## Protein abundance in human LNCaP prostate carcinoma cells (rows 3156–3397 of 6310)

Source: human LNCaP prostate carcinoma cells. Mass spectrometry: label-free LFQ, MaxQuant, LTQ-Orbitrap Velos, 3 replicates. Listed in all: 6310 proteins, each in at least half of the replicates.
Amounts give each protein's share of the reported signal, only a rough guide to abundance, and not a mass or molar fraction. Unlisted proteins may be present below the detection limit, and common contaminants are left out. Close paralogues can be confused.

rank	gene_name	share (ppm)	seen_in
3156	SLC25A17	40	3/3
3157	CNOT9	40	3/3
3158	PCBD2	39	3/3
3159	UBR1	39	3/3
3160	ABCA2	39	2/3
3161	ILK	39	3/3
3162	CCNH	39	3/3
3163	RELCH	39	3/3
3164	SPAST	39	3/3
3165	ADAM15	39	3/3
3166	SLC44A4	39	3/3
3167	BRD7	39	3/3
3168	PHKG2	39	3/3
3169	D2HGDH	39	3/3
3170	TOR3A	39	3/3
3171	MPDU1	39	3/3
3172	KLC4	39	3/3
3173	DBNL	39	3/3
3174	F11R	39	3/3
3175	ARID4B	39	3/3
3176	SLC25A19	39	3/3
3177	GMPR2	39	3/3
3178	APOBEC3F	39	3/3
3179	RETSAT	39	3/3
3180	IGF2BP3	39	3/3
3181	AP3M1	39	3/3
3182	YBX3	39	3/3
3183	KAT8	39	3/3
3184	DAGLB	39	3/3
3185	ABLIM1	39	3/3
3186	COA3	39	3/3
3187	COMMD4	39	3/3
3188	HIRA	39	3/3
3189	CCDC22	39	3/3
3190	MON2	39	3/3
3191	UQCC1	39	3/3
3192	SEC14L2	39	3/3
3193	UAP1L1	39	3/3
3194	PPID	39	3/3
3195	PCYT2	39	3/3
3196	TWF1	39	3/3
3197	MRPL33	38	3/3
3198	FHIT	38	3/3
3199	NIT1	38	3/3
3200	MRPL43	38	3/3
3201	EPB41L2	38	3/3
3202	PANK2	38	3/3
3203	DUS3L	38	3/3
3204	POLB	38	3/3
3205	NAGA	38	3/3
3206	IPO8	38	3/3
3207	RPS6KB1	38	3/3
3208	TRA2A	38	3/3
3209	BAG3	38	3/3
3210	WDR89	38	3/3
3211	TRIP11	38	3/3
3212	DDX28	38	3/3
3213	MRTFB	38	3/3
3214	MRPS28	38	3/3
3215	POLR3E	38	3/3
3216	TM9SF2	38	3/3
3217	NSA2	38	3/3
3218	CCDC12	38	3/3
3219	RBBP5	38	3/3
3220	SLC25A40	38	3/3
3221	PANX1	38	3/3
3222	FADS1	38	3/3
3223	HMGN1	38	3/3
3224	USE1	38	3/3
3225	SENP7	38	3/3
3226	ABCB10	38	3/3
3227	DDX20	38	3/3
3228	RNASEH2A	38	3/3
3229	SLC12A9	38	3/3
3230	PNO1	38	3/3
3231	GEMIN8	38	3/3
3232	NSMCE3	38	3/3
3233	ACP6	38	3/3
3234	AKAP17A	38	3/3
3235	NUCKS1	38	3/3
3236	CHMP4A	37	3/3
3237	DCUN1D1	37	3/3
3238	LPIN1	37	3/3
3239	WASHC2C	37	3/3
3240	BLTP3A	37	3/3
3241	ACTR1B	37	3/3
3242	RFC2	37	3/3
3243	TRMT2A	37	3/3
3244	PCNP	37	3/3
3245	INTS10	37	3/3
3246	PTPRS	37	3/3
3247	TPMT	37	3/3
3248	NACC1	37	3/3
3249	TBC1D5	37	3/3
3250	PACS1	37	3/3
3251	TTC4	37	3/3
3252	CAMK2B	37	3/3
3253	STX16	37	3/3
3254	TFCP2	37	3/3
3255	WDR70	37	3/3
3256	HZGJ	37	3/3
3257	ZC3H4	37	3/3
3258	PHF8	37	3/3
3259	PTK2B	37	3/3
3260	NAT14	37	3/3
3261	SLC7A11	37	3/3
3262	VPS11	37	3/3
3263	STBD1	37	3/3
3264	MRPS6	37	3/3
3265	SLC43A1	37	3/3
3266	CDC27	37	3/3
3267	LRSAM1	37	3/3
3268	HACL1	37	3/3
3269	GLRX5	37	3/3
3270	EML3	37	3/3
3271	MTCH1	37	3/3
3272	BPTF	37	3/3
3273	KAT2A	37	3/3
3274	WDR37	36	3/3
3275	VAMP3	36	3/3
3276	SRR	36	3/3
3277	ACAP2	36	3/3
3278	TK2	36	2/3
3279	PI4K2A	36	3/3
3280	MRI1	36	3/3
3281	ADAM9	36	3/3
3282	HP1BP3	36	3/3
3283	RAB5A	36	3/3
3284	RAVER1	36	3/3
3285	FBXO22	36	3/3
3286	CCDC134	36	3/3
3287	CDV3	36	3/3
3288	UFC1	36	3/3
3289	SPECC1	36	3/3
3290	TMEM70	36	3/3
3291	RHEB	36	3/3
3292	RABEP2	36	3/3
3293	STX6	36	3/3
3294	PPP4R2	36	3/3
3295	C17orf75	36	3/3
3296	SETD1A	36	3/3
3297	COQ9	36	3/3
3298	KLC2	36	3/3
3299	ATAD3B	36	3/3
3300	SSX2IP	36	3/3
3301	ARFRP1	36	3/3
3302	ANKLE2	36	3/3
3303	TRMT10A	36	3/3
3304	ADISSP	36	3/3
3305	EIF2B5	36	3/3
3306	MED24	36	3/3
3307	LENG8	36	3/3
3308	INTS2	36	3/3
3309	POLR3D	36	3/3
3310	ARL8B	36	3/3
3311	MARCKS	36	3/3
3312	SERPINB5	36	3/3
3313	PKN1	36	3/3
3314	B4DUE0	36	3/3
3315	MRPS11	36	3/3
3316	NUMB	36	3/3
3317	NR2E3	36	2/3
3318	ARHGAP17	36	3/3
3319	RBL2	36	3/3
3320	DUSP3	36	3/3
3321	SEC62	36	3/3
3322	CHPF	36	3/3
3323	REEP3	36	3/3
3324	AFG2A	36	3/3
3325	NCOR2	36	3/3
3326	PNPLA8	36	3/3
3327	LCLAT1	36	3/3
3328	TEFM	36	3/3
3329	C2CD5	35	3/3
3330	CRLF3	35	3/3
3331	TRMT11	35	3/3
3332	ATXN2	35	3/3
3333	PFN2	35	3/3
3334	SCYL2	35	3/3
3335	SNX3	35	3/3
3336	EPS8L2	35	3/3
3337	GIT1	35	3/3
3338	ARHGEF2	35	3/3
3339	GTF3C2	35	3/3
3340	FAF1	35	3/3
3341	SUGT1	35	3/3
3342	FXN	35	3/3
3343	UQCC4	35	3/3
3344	MKLN1	35	3/3
3345	HMGCS1	35	3/3
3346	EHD1	35	3/3
3347	POLD2	35	3/3
3348	ARL6IP4	35	3/3
3349	NAA16	35	3/3
3350	ITFG1	35	3/3
3351	APOE	35	3/3
3352	CPD	35	3/3
3353	RABL6	35	3/3
3354	RABEPK	35	3/3
3355	NUSAP1	35	2/3
3356	INTS8	35	3/3
3357	KPNA2	35	3/3
3358	LMAN2L	35	3/3
3359	TBC1D4	35	3/3
3360	GABPA	35	3/3
3361	IWS1	35	3/3
3362	ZNG1A/ZNG1B/ZNG1C/…	35	3/3
3363	NAV1	35	3/3
3364	SMPD1	35	3/3
3365	SELENOM	35	3/3
3366	ABHD12	34	3/3
3367	PNPLA4	34	3/3
3368	VPS53	34	3/3
3369	INTS7	34	3/3
3370	RAPGEF6	34	3/3
3371	KIF2C	34	3/3
3372	USP4	34	3/3
3373	POLR2L	34	3/3
3374	MORC2	34	3/3
3375	CHD1	34	3/3
3376	RPP14	34	3/3
3377	NCDN	34	3/3
3378	TXNL4B	34	3/3
3379	UBE2F	34	3/3
3380	DCTN4	34	3/3
3381	SARG	34	3/3
3382	ARHGEF1	34	3/3
3383	TOR1A	34	3/3
3384	VPS50	34	3/3
3385	EMC8	34	3/3
3386	KIF3B	34	3/3
3387	SPG21	34	3/3
3388	OTUD6B	34	3/3
3389	LYPLA2	34	3/3
3390	GYG1	34	3/3
3391	NFS1	34	3/3
3392	CORO2A	34	3/3
3393	ARHGAP5	34	3/3
3394	CDR2L	34	2/3
3395	CYHR1	34	3/3
3396	TBC1D9B	34	3/3
3397	PLEK2	34	2/3